== thiG (Thiazole synthase) in Bacteroides thetaiotaomicron ==

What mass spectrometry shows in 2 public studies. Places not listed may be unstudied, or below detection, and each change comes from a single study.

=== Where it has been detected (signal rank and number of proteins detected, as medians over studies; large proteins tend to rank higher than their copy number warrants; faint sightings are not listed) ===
• cultured cells	#790 of 1900 (2 studies, 730 to 860)
• cultured cells (Bacteroides thetaiotaomicron with Agathobacter rectalis)	#1200 of 2000 (1 study)

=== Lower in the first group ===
• Bacteroides thetaiotaomicron grown anaerobically in mGAM medium | co-culture with Agathobacter rectalis vs mono-culture | 2.6x (n=4)